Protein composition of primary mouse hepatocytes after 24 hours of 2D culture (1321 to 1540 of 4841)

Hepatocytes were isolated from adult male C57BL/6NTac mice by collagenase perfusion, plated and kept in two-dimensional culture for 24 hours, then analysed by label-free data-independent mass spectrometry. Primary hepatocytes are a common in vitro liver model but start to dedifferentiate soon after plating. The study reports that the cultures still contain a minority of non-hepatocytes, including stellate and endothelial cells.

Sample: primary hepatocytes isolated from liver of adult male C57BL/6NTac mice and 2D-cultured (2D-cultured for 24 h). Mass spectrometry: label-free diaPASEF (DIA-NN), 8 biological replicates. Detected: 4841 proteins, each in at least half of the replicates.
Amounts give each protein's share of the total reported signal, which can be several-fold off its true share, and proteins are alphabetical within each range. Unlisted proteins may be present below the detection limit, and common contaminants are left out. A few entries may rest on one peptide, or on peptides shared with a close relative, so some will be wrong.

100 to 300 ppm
{"Gene": "Aars1", "Name": "Alanine--tRNA ligase, cytoplasmic"}
{"Gene": "Abhd11", "Name": "sn-1-specific diacylglycerol lipase ABHD11"}
{"Gene": "Acad8", "Name": "Isobutyryl-CoA dehydrogenase, mitochondrial"}
{"Gene": "Acot1/Acot4", "Name": "Acyl-coenzyme A thioesterase 1"}
{"Gene": "Afg3l2", "Name": "Mitochondrial inner membrane m-AAA protease component AFG3L2"}
{"Gene": "Ahsg", "Name": "Alpha-2-HS-glycoprotein"}
{"Gene": "Alad", "Name": "Delta-aminolevulinic acid dehydratase"}
{"Gene": "Anxa11", "Name": "Annexin A11"}
{"Gene": "Anxa3", "Name": "Annexin A3"}
{"Gene": "Arhgdia", "Name": "Rho GDP-dissociation inhibitor 1"}
{"Gene": "Asgr2", "Name": "Asialoglycoprotein receptor 2"}
{"Gene": "Cyp2c50", "Name": "Cytochrome P450 2C50"}
{"Gene": "Dglucy", "Name": "D-glutamate cyclase, mitochondrial"}
{"Gene": "Dlg1", "Name": "Disks large homolog 1"}
{"Gene": "Eloc", "Name": "Elongin-C"}
{"Gene": "Epdr1", "Name": "Mammalian ependymin-related protein 1"}
{"Gene": "Ero1a", "Name": "ERO1-like protein alpha"}
{"Gene": "Fabp2", "Name": "Fatty acid-binding protein, intestinal"}
{"Gene": "Fahd2a", "Name": "Oxaloacetate tautomerase Fahd2a, mitochondrial"}
{"Gene": "Fech", "Name": "Ferrochelatase, mitochondrial"}
{"Gene": "Golga2", "Name": "Golgin subfamily A member 2"}
{"Gene": "Gstt1", "Name": "Glutathione S-transferase theta-1"}
{"Gene": "Ipo4", "Name": "Importin-4"}
{"Gene": "Isoc2a", "Name": "Isochorismatase domain-containing protein 2A"}
{"Gene": "Jpt2", "Name": "Jupiter microtubule associated homolog 2"}
{"Gene": "Kng1", "Name": "Kininogen-1"}
{"Gene": "Lgals9", "Name": "Galectin-9"}
{"Gene": "Lhpp", "Name": "Phospholysine phosphohistidine inorganic pyrophosphate phosphatase"}
{"Gene": "Lsm8", "Name": "U6 snRNA-associated Sm-like protein LSm8"}
{"Gene": "Matr3", "Name": "Matrin-3"}
{"Gene": "Nde1", "Name": "Nuclear distribution protein nudE homolog 1"}
{"Gene": "Ndufs2", "Name": "NADH dehydrogenase [ubiquinone] iron-sulfur protein 2, mitochondrial"}
{"Gene": "Pabpn1", "Name": "Polyadenylate-binding protein 2"}
{"Gene": "Pafah1b3", "Name": "Platelet-activating factor acetylhydrolase IB subunit alpha1"}
{"Gene": "Pam16", "Name": "Mitochondrial import inner membrane translocase subunit TIM16"}
{"Gene": "Pck1", "Name": "Phosphoenolpyruvate carboxykinase, cytosolic [GTP]"}
{"Gene": "Pdcd6ip", "Name": "Programmed cell death 6-interacting protein"}
{"Gene": "Pex11a", "Name": "Peroxisomal membrane protein 11A"}
{"Gene": "Prrc2a", "Name": "Protein PRRC2A"}
{"Gene": "Psmd2", "Name": "26S proteasome non-ATPase regulatory subunit 2"}
{"Gene": "Psmd7", "Name": "26S proteasome non-ATPase regulatory subunit 7"}
{"Gene": "Rabl3", "Name": "Rab-like protein 3"}
{"Gene": "Rdh16", "Name": "Retinol dehydrogenase 16"}
{"Gene": "Rpe", "Name": "Ribulose-phosphate 3-epimerase"}
{"Gene": "Rps27l", "Name": "Small ribosomal subunit protein eS27-like"}
{"Gene": "Rtn3", "Name": "Reticulon-3"}
{"Gene": "Rtn4", "Name": "Reticulon-4"}
{"Gene": "S100a1", "Name": "Protein S100-A1"}
{"Gene": "Sf3b4", "Name": "Splicing factor 3B subunit 4"}
{"Gene": "Snapin", "Name": "SNARE-associated protein Snapin"}
{"Gene": "Snrpa1", "Name": "U2 small nuclear ribonucleoprotein A'"}
{"Gene": "Srp68", "Name": "Signal recognition particle subunit SRP68"}
{"Gene": "Srrm2", "Name": "Serine/arginine repetitive matrix protein 2"}
{"Gene": "Ssb", "Name": "Lupus La protein homolog"}
{"Gene": "Thtpa", "Name": "Thiamine-triphosphatase"}
{"Gene": "Top1", "Name": "DNA topoisomerase 1"}
{"Gene": "Triap1", "Name": "TP53-regulated inhibitor of apoptosis 1"}
{"Gene": "Tsfm", "Name": "Elongation factor Ts, mitochondrial"}
{"Gene": "Vamp3/Vamp2", "Name": "Vesicle-associated membrane protein 3"}
{"Gene": "Xdh", "Name": "Xanthine dehydrogenase/oxidase"}
{"Gene": "Zbp1", "Name": "Z-DNA-binding protein 1"}

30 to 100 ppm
{"Symbol": "Acad10", "Description": "Acyl-CoA dehydrogenase family member 10"}
{"Symbol": "Actn1", "Description": "Alpha-actinin-1"}
{"Symbol": "Adar", "Description": "Double-stranded RNA-specific adenosine deaminase"}
{"Symbol": "Agxt2", "Description": "Alanine--glyoxylate aminotransferase 2, mitochondrial"}
{"Symbol": "Akr1d1", "Description": "Aldo-keto reductase family 1 member D1"}
{"Symbol": "Akr1e2", "Description": "1,5-anhydro-D-fructose reductase"}
{"Symbol": "Anxa4", "Description": "Annexin A4"}
{"Symbol": "Apoc4", "Description": "Apolipoprotein C-IV"}
{"Symbol": "Arpc3", "Description": "Actin-related protein 2/3 complex subunit 3"}
{"Symbol": "Atp6v0d1", "Description": "V-type proton ATPase subunit d 1"}
{"Symbol": "Bcap31", "Description": "B-cell receptor-associated protein 31"}
{"Symbol": "Bckdhb", "Description": "2-oxoisovalerate dehydrogenase subunit beta, mitochondrial"}
{"Symbol": "Blmh", "Description": "Bleomycin hydrolase"}
{"Symbol": "Cactin", "Description": "Splicing factor Cactin"}
{"Symbol": "Capns1", "Description": "Calpain small subunit 1"}
{"Symbol": "Cbr4", "Description": "3-oxoacyl-[acyl-carrier-protein] reductase"}
{"Symbol": "Cbs", "Description": "Cystathionine beta-synthase"}
{"Symbol": "Cbx1", "Description": "Chromobox protein homolog 1"}
{"Symbol": "Cct6a", "Description": "T-complex protein 1 subunit zeta"}
{"Symbol": "Cda", "Description": "Cytidine deaminase"}
{"Symbol": "Cdc42ep4", "Description": "Cdc42 effector protein 4"}
{"Symbol": "Cdc5l", "Description": "Cell division cycle 5-like protein"}
{"Symbol": "Chchd4", "Description": "Mitochondrial intermembrane space import and assembly protein 40"}
{"Symbol": "Clic1", "Description": "Chloride intracellular channel protein 1"}
{"Symbol": "Clybl", "Description": "Citramalyl-CoA lyase, mitochondrial"}
{"Symbol": "Copg1", "Description": "Coatomer subunit gamma-1"}
{"Symbol": "Coro1b", "Description": "Coronin-1B"}
{"Symbol": "Cpped1", "Description": "Serine/threonine-protein phosphatase CPPED1"}
{"Symbol": "Dag1", "Description": "Dystroglycan 1"}
{"Symbol": "Ddc", "Description": "Aromatic-L-amino-acid decarboxylase"}
{"Symbol": "Denr", "Description": "Density-regulated protein"}
{"Symbol": "Dhdh", "Description": "Trans-1,2-dihydrobenzene-1,2-diol dehydrogenase"}
{"Symbol": "Dhtkd1", "Description": "2-oxoadipate dehydrogenase complex component E1"}
{"Symbol": "Dnajb12", "Description": "DnaJ homolog subfamily B member 12"}
{"Symbol": "Dnajc8", "Description": "DnaJ homolog subfamily C member 8"}
{"Symbol": "Dnpep", "Description": "Aspartyl aminopeptidase"}
{"Symbol": "Dpp7", "Description": "Dipeptidyl peptidase 2"}
{"Symbol": "Dusp3", "Description": "Dual specificity protein phosphatase 3"}
{"Symbol": "Emd", "Description": "Emerin"}
{"Symbol": "Enpp4", "Description": "Bis(5'-adenosyl)-triphosphatase enpp4"}
{"Symbol": "Eps15", "Description": "Epidermal growth factor receptor substrate 15"}
{"Symbol": "Eps15l1", "Description": "Epidermal growth factor receptor substrate 15-like 1"}
{"Symbol": "Errfi1", "Description": "ERBB receptor feedback inhibitor 1"}
{"Symbol": "Etnppl", "Description": "Ethanolamine-phosphate phospho-lyase"}
{"Symbol": "Faf2", "Description": "FAS-associated factor 2"}
{"Symbol": "Fam50a", "Description": "Protein FAM50A"}
{"Symbol": "Fbll1", "Description": "RNA 2'-O-methyltransferase FBLL1"}
{"Symbol": "Gamt", "Description": "Guanidinoacetate N-methyltransferase"}
{"Symbol": "Gatc", "Description": "Glutamyl-tRNA(Gln) amidotransferase subunit C, mitochondrial"}
{"Symbol": "Gcc1", "Description": "GRIP and coiled-coil domain-containing protein 1"}
{"Symbol": "Gdi1", "Description": "Rab GDP dissociation inhibitor alpha"}
{"Symbol": "Gdi2", "Description": "Rab GDP dissociation inhibitor beta"}
{"Symbol": "Glb1", "Description": "Beta-galactosidase"}
{"Symbol": "Gnai2", "Description": "Guanine nucleotide-binding protein G(i) subunit alpha-2"}
{"Symbol": "Gnb2", "Description": "Guanine nucleotide-binding protein G(I)/G(S)/G(T) subunit beta-2"}
{"Symbol": "Golim4", "Description": "Golgi integral membrane protein 4"}
{"Symbol": "Gosr1", "Description": "Golgi SNAP receptor complex member 1"}
{"Symbol": "Grn", "Description": "Progranulin"}
{"Symbol": "Gtf2f2", "Description": "General transcription factor IIF subunit 2"}
{"Symbol": "Hpcal1", "Description": "Hippocalcin-like protein 1"}
{"Symbol": "Hypk", "Description": "Huntingtin-interacting protein K"}
{"Symbol": "Iigp1", "Description": "Interferon-inducible GTPase 1"}
{"Symbol": "Itga1", "Description": "Integrin alpha-1"}
{"Symbol": "Jchain", "Description": "Immunoglobulin J chain"}
{"Symbol": "Lars1", "Description": "Leucine--tRNA ligase, cytoplasmic"}
{"Symbol": "Lin7a", "Description": "Protein lin-7 homolog A"}
{"Symbol": "Man2a1", "Description": "Alpha-mannosidase 2"}
{"Symbol": "Mdp1", "Description": "Magnesium-dependent phosphatase 1"}
{"Symbol": "Metap2", "Description": "Methionine aminopeptidase 2"}
{"Symbol": "Mocs3", "Description": "Adenylyltransferase and sulfurtransferase MOCS3"}
{"Symbol": "Mrpl53", "Description": "Large ribosomal subunit protein mL53"}
{"Symbol": "Mrps23", "Description": "Small ribosomal subunit protein mS23"}
{"Symbol": "Mrps28", "Description": "Small ribosomal subunit protein bS1m"}
{"Symbol": "Mvp", "Description": "Major vault protein"}
{"Symbol": "Napsa", "Description": "Napsin-A"}
{"Symbol": "Nasp", "Description": "Nuclear autoantigenic sperm protein"}
{"Symbol": "Ndufa9", "Description": "NADH dehydrogenase [ubiquinone] 1 alpha subcomplex subunit 9, mitochondrial"}
{"Symbol": "Ndufaf4", "Description": "NADH dehydrogenase [ubiquinone] 1 alpha subcomplex assembly factor 4"}
{"Symbol": "Necap1", "Description": "Adaptin ear-binding coat-associated protein 1"}
{"Symbol": "Nectin2", "Description": "Nectin-2"}
{"Symbol": "Nfyb", "Description": "Nuclear transcription factor Y subunit beta"}
{"Symbol": "Ngrn", "Description": "Neugrin"}
{"Symbol": "Nop58", "Description": "Nucleolar protein 58"}
{"Symbol": "Nt5c3a", "Description": "Cytosolic 5'-nucleotidase 3A"}
{"Symbol": "Nufip2", "Description": "FMR1-interacting protein NUFIP2"}
{"Symbol": "Nup43", "Description": "Nucleoporin Nup43"}
{"Symbol": "Nup85", "Description": "Nuclear pore complex protein Nup85"}
{"Symbol": "Opa1", "Description": "Dynamin-like GTPase OPA1, mitochondrial"}
{"Symbol": "P10404", "Description": "MLV-related proviral Env polyprotein"}
{"Symbol": "Pa2g4", "Description": "Proliferation-associated protein 2G4"}
{"Symbol": "Pals2", "Description": "Protein PALS2"}
{"Symbol": "Pbdc1", "Description": "Protein PBDC1"}
{"Symbol": "Pcmt1", "Description": "Protein-L-isoaspartate(D-aspartate) O-methyltransferase"}
{"Symbol": "Pcnp", "Description": "PEST proteolytic signal-containing nuclear protein"}
{"Symbol": "Pcyt2", "Description": "Ethanolamine-phosphate cytidylyltransferase"}
{"Symbol": "Pdcd4", "Description": "Programmed cell death protein 4"}
{"Symbol": "Pdcl3", "Description": "Phosducin-like protein 3"}
{"Symbol": "Pex6", "Description": "Peroxisomal ATPase PEX6"}
{"Symbol": "Pik3ap1", "Description": "Phosphoinositide 3-kinase adapter protein 1"}
{"Symbol": "Pin1", "Description": "Peptidyl-prolyl cis-trans isomerase NIMA-interacting 1"}
{"Symbol": "Psip1", "Description": "PC4 and SFRS1-interacting protein"}
{"Symbol": "Psmd13", "Description": "26S proteasome non-ATPase regulatory subunit 13"}
{"Symbol": "Ptges2", "Description": "Prostaglandin E synthase 2"}
{"Symbol": "Pyurf", "Description": "Protein preY, mitochondrial"}
{"Symbol": "Q9CYS6", "Description": "Uncharacterized protein C2orf72 homolog"}
{"Symbol": "Qki", "Description": "KH domain-containing RNA-binding protein QKI"}
{"Symbol": "Qprt", "Description": "Nicotinate-nucleotide pyrophosphorylase [carboxylating]"}
{"Symbol": "Rab14", "Description": "Ras-related protein Rab-14"}
{"Symbol": "Rad23a/Rad23b", "Description": "UV excision repair protein RAD23 homolog A"}
{"Symbol": "Rap1a/Rap1b", "Description": "Ras-related protein Rap-1A"}
{"Symbol": "Rbpms2/Rbpms", "Description": "RNA-binding protein with multiple splicing 2"}
{"Symbol": "Rnf181", "Description": "E3 ubiquitin-protein ligase RNF181"}
{"Symbol": "Rpl10a", "Description": "Large ribosomal subunit protein uL1"}
{"Symbol": "Rpl35a", "Description": "Large ribosomal subunit protein eL33"}
{"Symbol": "Rpl36", "Description": "Large ribosomal subunit protein eL36"}
{"Symbol": "Rpl8", "Description": "Large ribosomal subunit protein uL2"}
{"Symbol": "Sec23a", "Description": "Protein transport protein Sec23A"}
{"Symbol": "Sec62", "Description": "Translocation protein SEC62"}
{"Symbol": "Septin9", "Description": "Septin-9"}
{"Symbol": "Sfpq", "Description": "Splicing factor, proline- and glutamine-rich"}
{"Symbol": "Sgpl1", "Description": "Sphingosine-1-phosphate lyase 1"}
{"Symbol": "Shtn1", "Description": "Shootin-1"}
{"Symbol": "Slain2", "Description": "SLAIN motif-containing protein 2"}
{"Symbol": "Slc25a15", "Description": "Mitochondrial ornithine transporter 1"}
{"Symbol": "Snap29", "Description": "Synaptosomal-associated protein 29"}
{"Symbol": "Snw1", "Description": "SNW domain-containing protein 1"}
{"Symbol": "Snx5", "Description": "Sorting nexin-5"}
{"Symbol": "Son", "Description": "Protein SON"}
{"Symbol": "Spcs3", "Description": "Signal peptidase complex subunit 3"}
{"Symbol": "Sra1", "Description": "Steroid receptor RNA activator 1"}
{"Symbol": "Srm", "Description": "Spermidine synthase"}
{"Symbol": "Srrt", "Description": "Serrate RNA effector molecule homolog"}
{"Symbol": "Srsf10", "Description": "Serine/arginine-rich splicing factor 10"}
{"Symbol": "Ssr3", "Description": "Translocon-associated protein subunit gamma"}
{"Symbol": "Stat1", "Description": "Signal transducer and activator of transcription 1"}
{"Symbol": "Stx8", "Description": "Syntaxin-8"}
{"Symbol": "Sub1", "Description": "Activated RNA polymerase II transcriptional coactivator p15"}
{"Symbol": "Surf4", "Description": "Surfeit locus protein 4"}
{"Symbol": "Tjp1", "Description": "Tight junction protein 1"}
{"Symbol": "Tmed10", "Description": "Transmembrane emp24 domain-containing protein 10"}
{"Symbol": "Tom1", "Description": "Target of Myb1 membrane trafficking protein"}
{"Symbol": "Tpp2", "Description": "Tripeptidyl-peptidase 2"}
{"Symbol": "Trappc3", "Description": "Trafficking protein particle complex subunit 3"}
{"Symbol": "Trir", "Description": "Telomerase RNA component interacting RNase"}
{"Symbol": "Trit1", "Description": "tRNA dimethylallyltransferase"}
{"Symbol": "Ttpa", "Description": "Alpha-tocopherol transfer protein"}
{"Symbol": "U2af2", "Description": "Splicing factor U2AF 65 kDa subunit"}
{"Symbol": "Ube2r2", "Description": "Ubiquitin-conjugating enzyme E2 R2"}
{"Symbol": "Ubl4a", "Description": "Ubiquitin-like protein 4A"}
{"Symbol": "Ubqln2", "Description": "Ubiquilin-2"}
{"Symbol": "Ubqln4", "Description": "Ubiquilin-4"}
{"Symbol": "Ubxn7", "Description": "UBX domain-containing protein 7"}
{"Symbol": "Uchl5", "Description": "Ubiquitin carboxyl-terminal hydrolase isozyme L5"}
{"Symbol": "Ugt1a6", "Description": "UDP-glucuronosyltransferase 1A6"}
{"Symbol": "Uqcc2", "Description": "Ubiquinol-cytochrome c reductase complex assembly factor 2"}
{"Symbol": "Vkorc1", "Description": "Vitamin K epoxide reductase complex subunit 1"}
{"Symbol": "Washc2", "Description": "WASH complex subunit 2"}
{"Symbol": "Wdr1", "Description": "WD repeat-containing protein 1"}
{"Symbol": "Zpr1", "Description": "Zinc finger protein ZPR1"}